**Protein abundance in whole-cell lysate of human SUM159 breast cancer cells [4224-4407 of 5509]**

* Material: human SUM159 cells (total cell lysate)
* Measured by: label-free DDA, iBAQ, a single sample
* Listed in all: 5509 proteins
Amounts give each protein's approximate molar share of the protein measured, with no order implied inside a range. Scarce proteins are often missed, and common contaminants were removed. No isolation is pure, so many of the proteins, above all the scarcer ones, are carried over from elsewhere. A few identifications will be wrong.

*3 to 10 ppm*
gene name	annotated in
ACSF3	mitochondrion
ADCY9	cell membrane
AIDA	
AK4	mitochondrion
AKAP13	cytoplasm and cytosol
AKT1	cytoplasm and nucleus
ALG3	endoplasmic reticulum
AMD1	
AMDHD2	
ANAPC1	
ANKRD50	endosome
APLP2	cell membrane and nucleus
ARHGAP4	cytoplasm
ASAH1	lysosome and secreted
ATG4B	cytoplasm and cytosol
ATP2C1	Golgi
BLOC1S4	cytoplasm
BORCS7	lysosome
BRD3	nucleus and chromosome
C2CD5	cytoplasmic vesicle membrane and cytoplasm
CASK	nucleus and cytoplasm
CBL	cytoplasm and cell membrane
CDK16	cytoplasm and cytoplasmic vesicle
CDK5RAP1	mitochondrion
CDKN2AIP	nucleus and nucleoplasm
CENPM	nucleus and cytoplasm
CIAO3	
CIT	cytoplasm
CKAP2	cytoplasm and cytoskeleton
CLN5	lysosome and membrane
CNPY4	secreted
COG7	Golgi
CRTC1	
CTSS	lysosome and secreted
CTTNBP2NL	cell projection and lamellipodium
CUL9	cytoplasm
CYP20A1	membrane
DCAF1	cytoplasm and nucleus
DDA1	
DMAP1	nucleus and cytoplasm
DNASE1L1	endoplasmic reticulum
DNM1	cell membrane and membrane
DST	cytoplasm and cytoskeleton
EGLN1	cytoplasm and nucleus
EHHADH	peroxisome
ELOA	nucleus
EML2	cytoplasm and cytoskeleton
ERCC2	nucleus and cytoplasm
ESRRA	nucleus and cytoplasm
ESS2	nucleus
FABP3	cytoplasm
FAM120B	nucleus
FERMT1	cytoplasm and cytoskeleton
FMNL1	cytoplasm and cell membrane
FNBP4	
FRYL	
GGA1	Golgi and endosome membrane
GINS2	nucleus and chromosome
GLOD4	mitochondrion
GRN	secreted and lysosome
HAUS5	cytoplasm and cytoskeleton
HPS6	microsome membrane and cytoplasm
HSP90AB4P	cytoplasm
HTRA1	cell membrane and secreted
IFI35	cytoplasm and nucleus
IL4I1	secreted and lysosome
INPPL1	cytoplasm and cytosol
KCTD12	presynaptic cell membrane and postsynaptic cell membrane
KHDRBS3	nucleus
LIMK2	cytoplasm and cytoskeleton
LRCH3	cytoplasm
LRRC41	
LRWD1	nucleus and chromosome
LZTFL1	cytoplasm
MAN1A1	Golgi
MAN1B1	endoplasmic reticulum
MAP2K4	cytoplasm and nucleus
MAP4K4	cytoplasm
MARVELD1	cell membrane and cytoplasm
MAU2	nucleus and nucleoplasm
MBD2	nucleus and chromosome
MED24	nucleus
MED4	nucleus
METTL13	cytoplasm and nucleus
METTL17	mitochondrion
MFSD10	nucleus and cell membrane
MGLL	cytoplasm and cytosol
MIA2	endoplasmic reticulum
MICALL1	recycling endosome membrane and late endosome membrane
MRC2	membrane
MTFR1L	mitochondrion
MTG1	mitochondrion
MTMR2	cytoplasm and early endosome membrane
MTNAP1	mitochondrion
NAA16	
NAGA	lysosome
NAT1	cytoplasm
NCOR2	nucleus
NMI	cytoplasm and nucleus
NRF1	nucleus
NSMCE1	nucleus and chromosome
NSMCE2	nucleus and chromosome
NT5DC3	
OSBPL3	endoplasmic reticulum and cytoplasm
PARP2	nucleus and chromosome
PDLIM2	cytoplasm and nucleus
PHYH	peroxisome
PIGX	endoplasmic reticulum
PLCB2	
PLXNB2	cell membrane
PPIG	nucleus
PRKCE/PRKCH	cytoplasm and cytoskeleton
PRKCI	cytoplasm and membrane
PRPF39	nucleus
PRRC2A	cytoplasm and nucleus
PTPN14	cytoplasm and cytoskeleton
Q6ZSR9	
RAD1	nucleus
RAMAC/RAMACL	nucleus
RBBP6	nucleus and nucleolus
RBM12B	
RHOT1	mitochondrion
RIOK3	cytoplasm
RNF213	cytoplasm and cytosol
RNF7	cytoplasm and nucleus
RPS6KB1	synapse and synaptosome
RREB1	nucleus
SAMSN1	nucleus and cytoplasm
SDR39U1	
SESN1	nucleus and cytoplasm
SHOC2	cytoplasm and nucleus
SIRT1	nucleus and pml body
SKP2	cytoplasm and nucleus
SLC15A4	lysosome and endosome membrane
SLC16A7	cell membrane and basolateral cell membrane
SLC2A5	apical cell membrane and cell membrane
SLC2A6	lysosome
SLC35E1	membrane
SLC39A11	cell membrane and nucleus
SLC9A6	endosome membrane and recycling endosome membrane
SLFN11	nucleus and chromosome
SMG8	
SNX15	cytoplasm and membrane
SPN	membrane and cell projection
SPTBN2	cytoplasm and cytoskeleton
SRGAP1	
SRGAP2/SRGAP2B/SRGAP2C	cell membrane and cell projection
STXBP1	cytoplasm and cytosol
SUDS3	nucleus
SYNE2	nucleus and sarcoplasmic reticulum membrane
TAB1	cytoplasm and cytosol
TAF6	nucleus
TBC1D24	cell membrane and cytoplasm
TBC1D9B	membrane
TCEAL3/TCEAL5/TCEAL6	nucleus
TCF25	nucleus and cytoplasm
TJAP1	Golgi and cell junction
TK2	mitochondrion
TMEM245	membrane
TMEM259	endoplasmic reticulum
TNIP1	cytoplasm and nucleus
TOR3A	cytoplasm and endoplasmic reticulum
TRAPPC11	Golgi
TRIM26	cytoplasm and nucleus
TRIM56	cytoplasm
TUBGCP4	cytoplasm and cytoskeleton
UBAC1	cytoplasm
UBR1	cytoplasm and cytosol
UNC119B	cell projection and cilium
USP47	cytoplasm
USP48	cytoplasm and nucleus
VAV2	
VCPIP1	nucleus and cytoplasm
VMA12	cytoplasmic vesicle and copi-coated vesicle membrane
VPS53	Golgi and endosome membrane
WDR33	nucleus
WDR41	cytoplasm
WEE1	nucleus
XPO6	nucleus and cytoplasm
XXYLT1	endoplasmic reticulum
ZC3HAV1L	
ZEB2	nucleus and chromosome
ZMYND8	nucleus and chromosome
ZNF638	nucleus